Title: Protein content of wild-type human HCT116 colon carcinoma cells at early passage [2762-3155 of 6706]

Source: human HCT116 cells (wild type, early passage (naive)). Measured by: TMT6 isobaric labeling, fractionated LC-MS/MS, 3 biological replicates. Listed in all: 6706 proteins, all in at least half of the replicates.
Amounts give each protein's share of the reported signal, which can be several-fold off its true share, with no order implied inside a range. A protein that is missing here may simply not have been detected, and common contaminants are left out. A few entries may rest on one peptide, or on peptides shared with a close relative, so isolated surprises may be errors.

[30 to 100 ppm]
Angio-associated migratory cell protein (AAMP); ATP-binding cassette sub-family B member 10, mitochondrial (ABCB10); sn-1-specific diacylglycerol lipase ABHD11 (ABHD11); 3-ketoacyl-CoA thiolase, peroxisomal (ACAA1); Short-chain specific acyl-CoA dehydrogenase, mitochondrial (ACADS); Acyl-CoA-binding domain-containing protein 5 (ACBD5); Acyl-coenzyme A thioesterase 11 (ACOT11); Acetyl-coenzyme A synthetase, cytoplasmic (ACSS2); Beta-centractin (ACTR1B); Actin-related protein 5 (ACTR5); Disintegrin and metalloproteinase domain-containing protein 10 (ADAM10); Disintegrin and metalloproteinase domain-containing protein 9 (ADAM9); Arf-GAP domain and FG repeat-containing protein 1 (AGFG1); 1-acyl-sn-glycerol-3-phosphate acyltransferase epsilon (AGPAT5).
A-kinase anchor protein 1, mitochondrial (AKAP1); A-kinase anchor protein 11 (AKAP11); Aldehyde dehydrogenase family 16 member A1 (ALDH16A1); RNA demethylase ALKBH5 (ALKBH5); Anaphase-promoting complex subunit 4 (ANAPC4); Ankyrin repeat and SAM domain-containing protein 1A (ANKS1A); Anoctamin-1 (ANO1); Methylthioribulose-1-phosphate dehydratase (APIP); Aprataxin (APTX); Arf-GAP with Rho-GAP domain, ANK repeat and PH domain-containing protein 1 (ARAP1); Rho GTPase-activating protein 10 (ARHGAP10); Rho GTPase-activating protein 35 (ARHGAP35); Rho GTPase-activating protein 5 (ARHGAP5); AT-rich interactive domain-containing protein 2 (ARID2).
AT-rich interactive domain-containing protein 4B (ARID4B); ADP-ribosylation factor-like protein 1 (ARL1); ADP-ribosylation factor-like protein 2 (ARL2); ADP-ribosylation factor-like protein 8B (ARL8B); Beta-arrestin-2 (ARRB2); Autophagy-related protein 16-1 (ATG16L1); Autophagy protein 5 (ATG5); Sodium/potassium-transporting ATPase subunit alpha (ATP1A3); Calcium-transporting ATPase (ATP2C1); ATP synthase F(1) complex subunit epsilon, mitochondrial (ATP5F1E); ATP synthase subunit g, mitochondrial (ATP5L); Methylglutaconyl-CoA hydratase, mitochondrial (AUH); Aurora kinase A (AURKA); B-cell receptor-associated protein 29 (BCAP29).
Mitochondrial chaperone BCS1 (BCS1L); BMP-2-inducible protein kinase (BMP2K); Bromodomain-containing protein 1 (BRD1); Bromodomain-containing protein 4 (BRD4); Transcription factor BTF3 (BTF3L4); 18S rRNA (guanine-N(7))-methyltransferase (BUD23); Protein Njmu-R1 (C17ORF75); UPF0488 protein C8orf33 (C8orf33); Carbonic anhydrase 13 (CA13); Calpain small subunit 1 (CAPNS1); F-actin-capping protein subunit alpha-1 (CAPZA1); Caspase-6 (CASP6); Caspase-7 (CASP7); E3 SUMO-protein ligase CBX4 (CBX4).
Coiled-coil domain-containing protein 9 (CCDC9); Cyclin-H (CCNH); Leukocyte surface antigen CD47 (CD47); Cell division cycle protein 16 homolog (CDC16); Cell division control protein 42 homolog (CDC42); Cadherin-1 (CDH1); Centrin-3 (CETN3); Cilia- and flagella-associated protein 20 (CFAP20); Charged multivesicular body protein 1b (CHMP1B); CDGSH iron-sulfur domain-containing protein 2 (CISD2); Citramalyl-CoA lyase, mitochondrial (CLYBL); Protein CMSS1 (CMSS1); Collagen alpha-1(XII) chain (COL12A1); COMM domain-containing protein 4 (COMMD4).
Coatomer protein complex, subunit epsilon, isoform CRA_g (COPE); COP9 signalosome complex subunit 7b (COPS7B); Cytochrome c oxidase subunit 7A2-like, mitochondrial (COX7A2L); Carbamoyl-phosphate synthase [ammonia], mitochondrial (CPS1); CREB-binding protein (CREBBP); Transcriptional repressor CTCF (CTCF); CTP synthase 2 (CTPS2); Cathepsin B (CTSB); Spliceosome-associated protein CWC27 homolog (CWC27); Coxsackievirus and adenovirus receptor (CXADR); Dolichyl-diphosphooligosaccharide--protein glycosyltransferase subunit DAD1 (DAD1); Dystroglycan 1 (DAG1); DDB1- and CUL4-associated factor 7 (DCAF7); mRNA-decapping enzyme 1A (DCP1A).
Dynactin subunit 3 (DCTN3); DCN1-like protein 1 (DCUN1D1); Probable ATP-dependent RNA helicase DDX28 (DDX28); Diacylglycerol kinase alpha (DGKA); Deoxyhypusine synthase (DHPS); Probable ATP-dependent RNA helicase DHX40 (DHX40); DnaJ homolog subfamily A member 4 (DNAJA4); Aspartyl aminopeptidase (DNPEP); Zinc finger protein ubi-d4 (DPF2); Diphthine methyl ester synthase (DPH5); Dipeptidyl peptidase 2 (DPP7); Dr1-associated corepressor (DRAP1); Sister chromatid cohesion protein DCC1 (DSCC1); Protein ECT2 (ECT2).
Selenocysteine-specific elongation factor (EEFSEC); Translation initiation factor eIF-2B subunit delta (EIF2B4); Elongation protein 4 homolog (S. cerevisiae), isoform CRA_b (ELP4); Endoplasmic reticulum membrane protein complex subunit 7 (EMC7); Endonuclease domain-containing 1 protein (ENDOD1); Mitochondrial enolase superfamily member 1 (ENOSF1); Transcription and mRNA export factor ENY2 (ENY2); Epsin-1 (EPN1); GTPase Era, mitochondrial (ERAL1); Enhancer of rudimentary homolog (ERH); Endoplasmic reticulum metallopeptidase 1 (ERMP1); Exosome complex component RRP40 (EXOSC3); Exosome complex component MTR3 (EXOSC6); Exosome complex component RRP45 (EXOSC9).
Histone-lysine N-methyltransferase EZH2 (EZH2); DUF3456 domain-containing protein (F8W031); Protein FAM98A (FAM98A); Ubiquitin-like FUBI-ribosomal protein eS30 fusion protein (FAU); Squalene synthase (FDFT1); Fermitin family homolog 1 (FERMT1); Peptidyl-prolyl cis-trans isomerase FKBP2 (FKBP2); Flotillin-1 (FLOT1); Formin-binding protein 1-like (FNBP1L); Focadhesin (FOCAD); Protein FRG1 (FRG1); FYVE and coiled-coil domain-containing protein 1 (FYCO1); Gamma-aminobutyric acid receptor-associated protein-like 2 (GABARAPL2); GA-binding protein alpha chain (GABPA).
Glutamate--cysteine ligase regulatory subunit (GCLM); Ganglioside-induced differentiation-associated protein 1 (GDAP1); Glutamine--fructose-6-phosphate aminotransferase [isomerizing] 2 (GFPT2); ARF GTPase-activating protein GIT2 (GIT2); Beta-galactosidase (GLB1); Mannose-1-phosphate guanylyltransferase regulatory subunit alpha (GMPPA); Guanine nucleotide-binding protein G(s) subunit alpha isoforms XLas (GNAS); Protein GOLM2 (GOLM2); Glycogen synthase kinase-3 alpha (GSK3A); General transcription factor 3C polypeptide 2 (GTF3C2); General transcription factor 3C polypeptide 3 (GTF3C3); GTP-binding protein 1 (GTPBP1); Histone H2B type 3-B (H2BC26); HAUS augmin-like complex subunit 4 (HAUS4).
HEAT repeat-containing protein 6 (HEATR6); Heme-binding protein 1 (HEBP1); E3 ubiquitin-protein ligase HECTD3 (HECTD3); Probable E3 ubiquitin-protein ligase HERC1 (HERC1); Probable E3 ubiquitin-protein ligase HERC4 (HERC4); E3 ISG15--protein ligase HERC5 (HERC5); Adenosine 5'-monophosphoramidase HINT1 (HINT1); Inactive hydroxysteroid dehydrogenase-like protein 1 (HSDL1); Peptidyl-tRNA hydrolase ICT1, mitochondrial (ICT1); Interleukin-18 (IL18); U3 small nucleolar ribonucleoprotein protein IMP3 (IMP3); Integrator complex subunit 10 (INTS10); Probable E3 ubiquitin-protein ligase IRF2BPL (IRF2BPL); Insulin receptor substrate 1 (IRS1).
Iron-sulfur cluster assembly enzyme ISCU, mitochondrial (ISCU); Ubiquitin-like protein ISG15 (ISG15); Junctophilin-1 (JPH1); Histone acetyltransferase KAT7 (KAT7); WASH complex subunit 7 (KIAA1033); Kinesin-like protein KIF1C (KIF1C); Lysine-rich nucleolar protein 1 (KNOP1); Leucine carboxyl methyltransferase 1 (LCMT1); Galectin-1 (LGALS1); Galectin-3 (LGALS3); Protein lin-7 homolog C (LIN7C); Lethal(2) giant larvae protein homolog 1 (LLGL1); Lon protease homolog 2, peroxisomal (LONP2); Mannosyl-oligosaccharide 1,2-alpha-mannosidase IA (MAN1A1).
Lysosomal alpha-mannosidase (MAN2B1); Amine oxidase [flavin-containing] A (MAOA); Mitogen-activated protein kinase kinase kinase 4 (MAP3K4); Mitogen-activated protein kinase 3 (MAPK3); MAP kinase-activated protein kinase 3 (MAPKAPK3); Microtubule-associated protein RP/EB family member 2 (MAPRE2); Serine/threonine-protein kinase MARK2 (MARK2); Methyl-CpG-binding domain protein 3 (MBD3); Chromatin modification-related protein MEAF6 (MEAF6); Mediator of RNA polymerase II transcription subunit 23 (MED23); Mediator of RNA polymerase II transcription subunit 6 (MED6); 7SK snRNA methylphosphate capping enzyme (MEPCE); eEF1A lysine and N-terminal methyltransferase (METTL13); N(6)-adenosine-methyltransferase catalytic subunit METTL3 (METTL3).
Methyltransferase-like protein 7B (METTL7B); E3 ubiquitin-protein ligase MIB1 (MIB1); Probable E3 ubiquitin-protein ligase makorin-2 (MKRN2); MRG/MORF4L-binding protein (MRGBP); Large ribosomal subunit protein uL13m (MRPL13); Large ribosomal subunit protein uL16m (MRPL16); Large ribosomal subunit protein uL30m (MRPL30); 39S ribosomal protein L43, mitochondrial (MRPL43); Large ribosomal subunit protein mL46 (MRPL46); Large ribosomal subunit protein mL49 (MRPL49); Small ribosomal subunit protein uS15m (MRPS15); Small ribosomal subunit protein mS40 (MRPS18B); Small ribosomal subunit protein mS25 (MRPS25); Large ribosomal subunit protein mL65 (MRPS30).
Ribosome-recycling factor, mitochondrial (MRRF); Magnesium transporter MRS2 homolog, mitochondrial (MRS2); Myocardin-related transcription factor B (MRTFB); RNA-binding protein Musashi homolog 2 (MSI2); Microtubule cross-linking factor 1 (MTCL1); Myotubularin-related protein 1 (MTMR1); Metaxin-3 (MTX3); NAD kinase 2, mitochondrial (NADK2); Neuron navigator 1 (NAV1); NAD(P)H-hydrate epimerase (NAXE); SH2/SH3 adapter protein NCK1 (NCK1); NADH dehydrogenase [ubiquinone] 1 alpha subcomplex subunit 2 (NDUFA2); Cytochrome c oxidase subunit NDUFA4 (NDUFA4); NADH dehydrogenase [ubiquinone] 1 beta subcomplex subunit 4 (NDUFB4).
Protein NEDD1 (NEDD1); E3 ubiquitin-protein ligase NEDD4-like (NEDD4L); Nuclear factor 1 C-type (NFIC); NK-tumor recognition protein (NKTR); Ribosome biogenesis protein NSA2 homolog (NSA2); Histone-lysine N-methyltransferase NSD2 (NSD2); Nuclear ubiquitous casein and cyclin-dependent kinase substrate 1 (NUCKS1); Oxidized purine nucleoside triphosphate hydrolase (NUDT1); Acyl-coenzyme A diphosphatase NUDT19 (NUDT19); Diphosphoinositol polyphosphate phosphohydrolase 2 (NUDT4); Prolyl 3-hydroxylase 1 (P3H1); Phosphofurin acidic cluster sorting protein 1 (PACS1); Protein kinase C and casein kinase substrate in neurons protein 3 (PACSIN3); Poly [ADP-ribose] polymerase (PARP2).
Programmed cell death protein 4 (PDCD4); Programmed cell death protein 5 (PDCD5); 2',5'-phosphodiesterase 12 (PDE12); 3-phosphoinositide-dependent protein kinase 1 (PDPK1); Pyridoxal kinase (PDXK); Chronophin (PDXP); Peroxisomal membrane protein PEX14 (PEX14); Peroxisomal biogenesis factor 19 (PEX19); 6-phosphofructo-2-kinase/fructose-2,6-bisphosphatase 2 (PFKFB2); Profilin (PFN2); PHD finger protein 10 (PHF10); PHD finger-like domain-containing protein 5A (PHF5A); GPI-anchor transamidase (PIGK); 5'-3' exonuclease PLD3 (PLD3).
Xaa-Arg dipeptidase (PM20D2); Phosphomevalonate kinase (PMVK); Arginine/serine-rich protein PNISR (PNISR); Pyridoxine-5'-phosphate oxidase (PNPO); DNA polymerase delta subunit 3 (POLD3); DNA polymerase epsilon subunit 3 (POLE3); DNA polymerase subunit gamma-1 (POLG); DNA-directed RNA polymerase I subunit RPA34 (POLR1G); Periphilin-1 (PPHLN1); Inositol hexakisphosphate and diphosphoinositol-pentakisphosphate kinase 2 (PPIP5K2); Protein phosphatase 1A (PPM1A); Serine/threonine-protein phosphatase PP1-alpha catalytic subunit (PPP1CA); Serine/threonine-protein phosphatase 4 regulatory subunit 1 (PPP4R1); Proline-rich protein PRCC (PRCC).
Lysosomal Pro-X carboxypeptidase (PRCP); Peroxiredoxin-4 (PRDX4); cAMP-dependent protein kinase catalytic subunit alpha (PRKACA); cAMP-dependent protein kinase catalytic subunit beta (PRKACB); Protein arginine N-methyltransferase 3 (PRMT3); Pre-mRNA-splicing factor 38A (PRPF38A); Pre-mRNA-processing factor 39 (PRPF39); Proteasome subunit alpha type-5 (PSMA5); Receptor-type tyrosine-protein phosphatase F (PTPRF); Transcriptional activator protein Pur-alpha (PURA); Ras-related protein Rab-21 (RAB21); Ras-related protein Rab-23 (RAB23); Ras-related protein Rab-25 (RAB25); Ras-related protein Rab-3B (RAB3B).
Ras-related protein Rab-5C (RAB5C); Rab GTPase-binding effector protein 1 (RABEP1); Rab GTPase-activating protein 1-like (RABGAP1L); Rab-like protein 6 (RABL6); Retinoic acid-induced protein 1 (RAI1); Ran-binding protein 3 (RANBP3); Ras-related protein Rap-1b (RAP1B); Ras-related protein Rap-2b (RAP2B); RNA binding motif protein 7, isoform CRA_c (RBM7); Retinol dehydrogenase 13 (RDH13); Receptor expression-enhancing protein 5 (REEP5); Protein RER1 (RER1); Ras and Rab interactor 1 (RIN1); RAD50-interacting protein 1 (RINT1).
Serine/threonine-protein kinase RIO2 (RIOK2); RING finger protein 214 (RNF214); Protein XRP2 (RP2); RNA polymerase II-associated protein 1 (RPAP1); Large ribosomal subunit protein eL29 (RPL29); Large ribosomal subunit protein eL42 (RPL36A); Large ribosomal subunit protein P2 (RPLP2); Small ribosomal subunit protein eS28 (RPS28); Ribosomal protein S6 kinase alpha-5 (RPS6KA5); Pseudouridylate synthase RPUSD2 (RPUSD2); Mitochondrial mRNA pseudouridine synthase RPUSD3 (RPUSD3); Ribosomal RNA processing protein 36 homolog (RRP36); Round spermatid basic protein 1-like protein (RSBN1L); Arginine/serine-rich coiled-coil protein 2 (RSRC2).
RNA 3'-terminal phosphate cyclase (RTCA); Myotubularin-related protein 5 (SBF1); SR-related and CTD-associated factor 4 (SCAF4); Lysosome membrane protein 2 (SCARB2); Protein SCO2 homolog, mitochondrial (SCO2); Protein transport protein Sec24A (SEC24A); Protein transport protein Sec61 subunit beta (SEC61B); Septin-8 (SEPT8); Histone-lysine N-methyltransferase SETD7 (SETD7); SH2 domain-containing protein 4A (SH2D4A); Signal-induced proliferation-associated protein 1 (SIPA1); SLAIN motif-containing protein 2 (SLAIN2); Mitochondrial carnitine/acylcarnitine carrier protein (SLC25A20); ADP/ATP translocase 3 (SLC25A6).
Sodium-coupled neutral amino acid transporter 5 (SLC38A5); Ribosome biogenesis protein SLX9 homolog (SLX9); Telomerase-binding protein EST1A (SMG6); E3 ubiquitin-protein ligase SMURF2 (SMURF2); Vacuolar-sorting protein SNF8 (SNF8); Putative small nuclear ribonucleoprotein G-like protein 15 (SNRPGP15); Beta-2-syntrophin (SNTB2); Sorting nexin-12 (SNX12); Sorting nexin-3 (SNX3); Son of sevenless homolog 1 (SOS1); Sperm-associated antigen 5 (SPAG5); 28S rRNA (uridine-N(3))-methyltransferase (SPOUT1); Sequestosome-1 (SQSTM1); Splicing regulatory glutamine/lysine-rich protein 1 (SREK1).
Serum response factor-binding protein 1 (SRFBP1); Spermidine synthase (SRM); Translocon-associated protein subunit alpha (SSR1); Cohesin subunit SA-1 (STAG1); Signal transducer and activator of transcription 2 (STAT2); STIM1L (STIM1); Stromal interaction molecule 2 (STIM2); Stathmin (STMN2); Striatin-4 (STRN4); Syntaxin-10 (STX10); Syntaxin-6 (STX6); Sin3 histone deacetylase corepressor complex component SDS3 (SUDS3); Surfeit locus protein 1 (SURF1); Synaptotagmin-1 (SYT1).
Transforming acidic coiled-coil-containing protein 1 (TACC1); Transcription initiation factor TFIID subunit 12 (TAF12); Protein TANC1 (TANC1); TBC1 domain family member 2A (TBC1D2); Tubulin-specific chaperone C (TBCC); Transcription elongation factor B polypeptide 1 (TCEB1); Transcription factor 20 (TCF20); Tyrosyl-DNA phosphodiesterase 2 (TDP2); 52 kDa repressor of the inhibitor of the protein kinase (THAP12); THO complex subunit 5 (THOC5); Rho guanine nucleotide exchange factor TIAM1 (TIAM1); Fructose-2,6-bisphosphatase TIGAR (TIGAR); Transmembrane emp24 domain-containing protein 7 (TMED7); Thioredoxin-related transmembrane protein 2 (TMX2).
Protein disulfide-isomerase TMX3 (TMX3); TRAF2 and NCK-interacting protein kinase (TNIK); TOM1-like protein 1 (TOM1L1); Tonsoku-like protein (TONSL); DNA topoisomerase 2-binding protein 1 (TOPBP1); Torsin-1A-interacting protein 2 (TOR1AIP2); Translationally-controlled tumor protein (TPT1); Tripartite motif-containing protein 26 (TRIM26); E3 ubiquitin-protein ligase TRIM4 (TRIM4); Triple functional domain protein (TRIO); tRNA-splicing endonuclease subunit Sen34 (TSEN34); tRNA-splicing endonuclease subunit Sen54 (TSEN54); Tetratricopeptide repeat protein 19, mitochondrial (TTC19); TELO2-interacting protein 1 homolog (TTI1).
Tubulin beta-3 chain (TUBB3); Gamma-tubulin complex component 4 (TUBGCP4); Terminal uridylyltransferase 7 (TUT7); Thioredoxin (TXN); Thioredoxin-like protein 4A (TXNL4A); Ubiquitin-conjugating enzyme E2 H (UBE2H); Ubiquitin-conjugating enzyme E2 S (UBE2S); Uridine-cytidine kinase 2 (UCK2); Cytochrome b-c1 complex subunit 9 (UQCR10); Cytochrome b-c1 complex subunit Rieske, mitochondrial (UQCRFS1); Cytochrome b-c1 complex subunit 8 (UQCRQ); Uroporphyrinogen decarboxylase (UROD); Vang-like protein 1 (VANGL1); Spermatogenesis-defective protein 39 homolog (VIPAS39).
Vacuolar protein sorting-associated protein 18 homolog (VPS18); Vacuolar protein sorting-associated protein 28 homolog (VPS28); Syndetin (VPS50); WW domain-containing adapter protein with coiled-coil (WAC); Actin nucleation-promoting factor WASL (WASL); WW domain-binding protein 2 (WBP2); WD repeat-containing protein 89 (WDR89); Bifunctional 3'-5' exonuclease/ATP-dependent helicase WRN (WRN); Threonylcarbamoyl-AMP synthase (YRDC); Zinc finger CCCH domain-containing protein 4 (ZC3H4); E3 ubiquitin-protein ligase ZFP91 (ZFP91); Zinc finger FYVE domain-containing protein 16 (ZFYVE16); Zinc finger protein 280C (ZNF280C); NFX1-type zinc finger-containing protein 1 (ZNFX1).
Box C/D snoRNA protein 1 (ZNHIT6); Zinc finger protein ZPR1 (ZPR1).